Title: rde-12, DEAD-box ATP-dependent RNA helicase rde-12, Caenorhabditis elegans

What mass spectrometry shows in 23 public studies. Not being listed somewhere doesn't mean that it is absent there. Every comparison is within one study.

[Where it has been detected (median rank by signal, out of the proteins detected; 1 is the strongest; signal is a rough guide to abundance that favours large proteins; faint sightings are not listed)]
• young adult — rank 990 of 5200 (2 studies, 670 to 1300)
• whole animal — rank 1200 of 4700 (4 studies, 1100 to 1200)
• embryo — rank 760 of 1900 (1 study)
• whole body — rank 1700 of 5200 (6 studies, 670 to 2200)
• gonad — rank 1200 of 2500 (1 study)
• whole organism — rank 1600 of 4100 (6 studies, 1200 to 1800)
• L4 larva — rank 2000 of 6000 (1 study)
• dauer larva — rank 1500 of 3100 (1 study)
• gravid adult — rank 1700 of 3400 (1 study)
• intestine — rank 1500 of 2100 (1 study)
• larva — rank 2000 of 3300 (1 study)

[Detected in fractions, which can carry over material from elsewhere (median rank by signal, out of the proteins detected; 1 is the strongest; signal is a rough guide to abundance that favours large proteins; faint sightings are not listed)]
• whole animal, insoluble fraction — rank 690 of 3900 (1 study)
• L4 larva, mitochondria — rank 1100 of 5900 (1 study)

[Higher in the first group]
• insoluble protein aggregates from Caenorhabditis elegans; day 6 vs day 0, wild type: 1.9× (n=3)

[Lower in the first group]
• whole daf-2(e1370) mutant Caenorhabditis elegans larvae; L3 larvae (exiting dauer) vs dauer larvae: 2.6× (n=3)
• whole adult C. elegans worms; day 5 vs day 1 of adulthood, wild type: 3.4× (n=4)
• whole adult C. elegans worms; day 15 vs day 1 of adulthood, wild type: 2.5× (n=4)

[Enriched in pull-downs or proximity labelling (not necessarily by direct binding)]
• streptavidin pull-downs from Caenorhabditis elegans worms; UFD-3 TurboID pull-down vs no TurboID control: 12× (n=3)
• oligo(dT) pull-downs from young adult wild-type Caenorhabditis elegans worms; UV-crosslinked vs non-crosslinked oligo(dT) capture, wild type: 8.5× (n=2)
• oligo(dT) pull-downs from young adult vhl-1(ok161) mutant Caenorhabditis elegans worms; UV-crosslinked vs non-crosslinked oligo(dT) capture, vhl-1(ok161) mutant: 13× (n=2)

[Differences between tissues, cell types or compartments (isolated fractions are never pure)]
• Caenorhabditis elegans; gonad vs intestine, single-worm tissue: 2.6× higher (n=6)
• Caenorhabditis elegans; gonad vs intestine: 4.8× higher (n=3)